Title: TG 18:1_18:0_14:0

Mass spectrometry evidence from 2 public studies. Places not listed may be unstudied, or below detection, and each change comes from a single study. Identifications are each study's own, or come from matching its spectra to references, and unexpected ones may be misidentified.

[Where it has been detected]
* blood plasma (Homo sapiens)  1 study
* lung (Mus musculus)  1 study
* lung (Mus musculus with Mycobacterium tuberculosis)  1 study

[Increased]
* diabetic kidney disease vs healthy control, in blood plasma of adult human donors: 1.6× (n=15)